# Polar metabolites and lipids in liver of sedentary adult male F344 rats (HILIC positive mode)

Livers were collected from six-month-old male Fischer 344 rats kept as sedentary controls in an endurance exercise study. For 8 weeks these rats spent 15 minutes a day, five days a week, on a treadmill that was not moving. Extracts of powdered liver in aqueous organic solvent were separated by hydrophilic interaction chromatography and detected by positive-ion electrospray mass spectrometry. This approach captures mainly polar metabolites, choline compounds, acylcarnitines and phospholipids.

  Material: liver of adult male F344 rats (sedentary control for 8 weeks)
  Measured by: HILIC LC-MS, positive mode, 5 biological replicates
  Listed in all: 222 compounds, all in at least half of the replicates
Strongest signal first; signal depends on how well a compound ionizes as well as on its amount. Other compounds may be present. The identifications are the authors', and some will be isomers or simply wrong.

| rank | compound | detected in |
| --- | --- | --- |
| 1 | Phosphocholine | 5/5 |
| 2 | Leucine | 5/5 |
| 3 | Valine | 5/5 |
| 4 | Isoleucine | 5/5 |
| 5 | Phenylalanine | 5/5 |
| 6 | Glycerophosphocholine | 5/5 |
| 7 | PC 36:2 | 5/5 |
| 8 | Betaine | 5/5 |
| 9 | CAR 2:0 | 5/5 |
| 10 | beta-Alanine | 5/5 |
| 11 | Carnitine | 5/5 |
| 12 | PE 38:6 | 5/5 |
| 13 | PE 38:4 | 5/5 |
| 14 | SM 34:1;O2 | 5/5 |
| 15 | Tyrosine | 5/5 |
| 16 | Retinol | 5/5 |
| 17 | PE 36:4 | 5/5 |
| 18 | PE 34:2 | 5/5 |
| 19 | Tryptophan | 5/5 |
| 20 | LPC 16:0 | 5/5 |
| 21 | Sarcosine | 5/5 |
| 22 | Taurine | 5/5 |
| 23 | Glutamine | 5/5 |
| 24 | Nicotinamide | 5/5 |
| 25 | SDMA | 5/5 |
| 26 | Alloisoleucine | 5/5 |
| 27 | PE 40:6 | 5/5 |
| 28 | LPC 18:0 | 5/5 |
| 29 | Proline betaine | 5/5 |
| 30 | Choline | 5/5 |
| 31 | PC 34:3 | 5/5 |
| 32 | Trigonelline | 5/5 |
| 33 | Glutathione | 5/5 |
| 34 | ADMA | 5/5 |
| 35 | PE 36:2 | 5/5 |
| 36 | Glycocholic acid | 5/5 |
| 37 | Adenosine | 5/5 |
| 38 | Histidine | 5/5 |
| 39 | PC 32:2 | 5/5 |
| 40 | CAR 4:0 | 5/5 |
| 41 | SM with a 18:0 acyl chain | 5/5 |
| 42 | Lysine | 5/5 |
| 43 | PE P-38:5 | 5/5 |
| 44 | Inosine | 5/5 |
| 45 | Cer 18:1;O2/24:1 | 5/5 |
| 46 | Pantothenic acid | 5/5 |
| 47 | SM 40:1;O2 | 5/5 |
| 48 | CAR 3:0 | 5/5 |
| 49 | SM with a 22:1 acyl chain | 5/5 |
| 50 | GABA | 5/5 |
| 51 | 2-Aminoisobutyric acid | 5/5 |
| 52 | Biliverdin | 5/5 |
| 53 | Creatine | 5/5 |
| 54 | LPC 20:4 | 5/5 |
| 55 | Sphingosine | 5/5 |
| 56 | LPE 18:0 | 5/5 |
| 57 | 5'-Methylthioadenosine | 5/5 |
| 58 | PC 34:4 | 5/5 |
| 59 | PE P-38:6 | 5/5 |
| 60 | PC 30:0 | 5/5 |
| 61 | LPE 16:0 | 5/5 |
| 62 | DMGV | 5/5 |
| 63 | CAR 16:0 | 5/5 |
| 64 | LPC 18:2 | 5/5 |
| 65 | PE P-36:5 | 5/5 |
| 66 | PC O-36:5 | 5/5 |
| 67 | Cer 18:1;O2/16:0 | 5/5 |
| 68 | N-Acetylhistidine | 5/5 |
| 69 | Gamma-butyrobetaine | 5/5 |
| 70 | PE P-40:7 | 5/5 |
| 71 | Proline | 5/5 |
| 72 | N-Acetylaspartic acid | 5/5 |
| 73 | Alanine | 5/5 |
| 74 | PE 34:0 | 5/5 |
| 75 | 1-Methylnicotinamide | 5/5 |
| 76 | Phytosphingosine | 5/5 |
| 77 | Cytosine | 5/5 |
| 78 | LPC 18:1 | 5/5 |
| 79 | SM 38:1;O2 | 5/5 |
| 80 | 4-Pyridoxic acid | 5/5 |
| 81 | Pseudouridine | 5/5 |
| 82 | Arginine | 5/5 |
| 83 | CAR 14:0 | 5/5 |
| 84 | Histamine | 5/5 |
| 85 | PC O-38:6 | 5/5 |
| 86 | LPC 22:6 | 5/5 |
| 87 | SM 34:2;O2 | 5/5 |
| 88 | 4-Guanidinobutanoic acid | 5/5 |
| 89 | PE P-38:7 | 5/5 |
| 90 | Deoxycytidine | 5/5 |
| 91 | N6,N6,N6-Trimethyllysine | 5/5 |
| 92 | LPE 20:4 | 5/5 |
| 93 | 3-Guanidinopropionic acid | 5/5 |
| 94 | Imidazolepropionic acid | 5/5 |
| 95 | LPC 18:3 | 5/5 |
| 96 | CAR 5:0 | 5/5 |
| 97 | CAR 18:1 | 5/5 |
| 98 | N-Acetylgalactosamine | 5/5 |
| 99 | N-Acetylputrescine | 5/5 |
| 100 | Dimethylglycine | 5/5 |
| 101 | Thiamine | 5/5 |
| 102 | N-Acetylcysteine | 5/5 |
| 103 | CAR 4:0;OH | 5/5 |
| 104 | LPE 20:0 | 5/5 |
| 105 | SM with a 18:1 acyl chain | 5/5 |
| 106 | Glycodeoxycholic acid or Glycochenodeoxycholic acid | 5/5 |
| 107 | Creatinine | 5/5 |
| 108 | Ornithine | 5/5 |
| 109 | Methionine | 5/5 |
| 110 | CAR 14:1 | 5/5 |
| 111 | CAR 18:2 | 5/5 |
| 112 | Aspartic acid | 5/5 |
| 113 | Glutamic acid | 5/5 |
| 114 | Cytidine | 5/5 |
| 115 | S-Adenosylmethionine | 5/5 |
| 116 | N-Acetylmethionine | 5/5 |
| 117 | LPE 18:1 | 5/5 |
| 118 | Deoxyadenosine | 5/5 |
| 119 | Urocanic acid | 5/5 |
| 120 | Sphinganine | 5/5 |
| 121 | Xanthosine | 5/5 |
| 122 | LPE 22:6 | 5/5 |
| 123 | N6-Acetyllysine | 5/5 |
| 124 | Xanthine | 5/5 |
| 125 | PC P-38:7 | 5/5 |
| 126 | 3-Methylhistidine | 5/5 |
| 127 | NMMA | 5/5 |
| 128 | PS P-36:2 | 5/5 |
| 129 | CAR 18:0 | 5/5 |
| 130 | Glycine | 5/5 |
| 131 | CAR 12:0 | 5/5 |
| 132 | CAR 5:0;DC | 5/5 |
| 133 | Allantoin | 5/5 |
| 134 | LPC 16:1 | 5/5 |
| 135 | LPE 18:2 | 5/5 |
| 136 | 5-Methylcytidine | 5/5 |
| 137 | N1-Acetylspermidine | 5/5 |
| 138 | LPC 22:5 | 5/5 |
| 139 | N-Acetylornithine | 5/5 |
| 140 | LPE 18:3 | 5/5 |
| 141 | Biopterin | 5/5 |
| 142 | S-Adenosylhomocysteine | 5/5 |
| 143 | Homoarginine | 5/5 |
| 144 | S-Methylcysteine S-oxide | 5/5 |
| 145 | Guanosine | 5/5 |
| 146 | CAR 10:0 | 5/5 |
| 147 | CAR 8:0 | 5/5 |
| 148 | CAR 14:2 | 5/5 |
| 149 | Citrulline | 5/5 |
| 150 | Threonine | 5/5 |
| 151 | Asparagine | 5/5 |
| 152 | PC O-34:3 | 5/5 |
| 153 | Linoleoyl ethanolamide | 5/5 |
| 154 | PS P-36:3 | 5/5 |
| 155 | LPC 14:0 | 5/5 |
| 156 | CAR 20:4 | 5/5 |
| 157 | Hydroxyproline | 5/5 |
| 158 | Putrescine | 5/5 |
| 159 | CAR 12:1 | 5/5 |
| 160 | CAR 18:1;OH | 5/5 |
| 161 | LPC P-18:1 | 5/5 |
| 162 | LPC 24:0 | 5/5 |
| 163 | Serotonin | 5/5 |
| 164 | Phenylacetylglycine | 5/5 |
| 165 | CAR 7:0 | 5/5 |
| 166 | LPC 22:4 | 5/5 |
| 167 | Pipecolic acid | 5/5 |
| 168 | LPC 20:3 | 5/5 |
| 169 | CAR 16:0;OH | 5/5 |
| 170 | Hypotaurine | 5/5 |
| 171 | CAR DC 3:0;Me | 5/5 |
| 172 | CAR 20:0 | 5/5 |
| 173 | N-Acetylglutamine | 5/5 |
| 174 | Uric acid | 5/5 |
| 175 | CAR 6:0 | 5/5 |
| 176 | Imidazoleacetic acid | 5/5 |
| 177 | N-Acetylleucine | 5/5 |
| 178 | 5-Methylcytosine | 5/5 |
| 179 | CAR 3:0;DC | 5/5 |
| 180 | Serine | 5/5 |
| 181 | SM with a 14:0 acyl chain | 5/5 |
| 182 | Phenylacetylglutamine | 5/5 |
| 183 | 1-Methyladenosine | 5/5 |
| 184 | Anserine | 5/5 |
| 185 | C-Glycosyltryptophan | 5/5 |
| 186 | N1-Methyl-2-pyridone-5-carboxamide | 5/5 |
| 187 | Guanidinosuccinic acid | 5/5 |
| 188 | Hippuric acid | 5/5 |
| 189 | CAR 26:0 | 5/5 |
| 190 | N6-Methyllysine | 5/5 |
| 191 | N-Acetylhistamine | 5/5 |
| 192 | Methylimidazoleacetic acid | 5/5 |
| 193 | Pterin | 5/5 |
| 194 | PE P-34:2 | 5/5 |
| 195 | N4-Acetylcytidine | 5/5 |
| 196 | LPC 20:1 | 5/5 |
| 197 | 5-Hydroxytryptophol | 5/5 |
| 198 | N-Methylproline | 5/5 |
| 199 | 7-Methylguanine | 5/5 |
| 200 | Ala-Ala | 5/5 |
| 201 | N-Carbamoyl-beta-alanine | 5/5 |
| 202 | N-Acetyltryptophan | 5/5 |
| 203 | Homocitrulline | 5/5 |
| 204 | Guanidoacetic acid | 5/5 |
| 205 | 21-Deoxycortisol | 5/5 |
| 206 | PE P-34:3 | 5/5 |
| 207 | Methionine sulfoxide | 5/5 |
| 208 | N-alpha-Acetylarginine | 5/5 |
| 209 | Glutamyl-lysine | 5/5 |
| 210 | Acetylcholine | 5/5 |
| 211 | N-Lauroylglycine | 5/5 |
| 212 | Arachidoyl ethanolamide | 5/5 |
| 213 | Acisoga | 5/5 |
| 214 | N6,N6-Dimethyllysine | 5/5 |
| 215 | Pro-Gly | 5/5 |
| 216 | Kynurenic acid | 5/5 |
| 217 | 2'-Deoxyuridine | 5/5 |
| 218 | Carnosine | 5/5 |
| 219 | 2'-O-Methyladenosine | 5/5 |
| 220 | Methylguanidine | 5/5 |
| 221 | CAR 9:0 | 4/5 |
| 222 | 1-Methylhistamine | 5/5 |

Phosphocholine gives by far the strongest signal. Branched-chain amino acids, phenylalanine, glycerophosphocholine, betaine, acetylcarnitine and free carnitine follow. Retinol ranks high, in keeping with hepatic vitamin A storage, and sphingomyelin 34:1 is among the more intense lipids; ion intensities differ between compounds, so rank is not a strict measure of amount.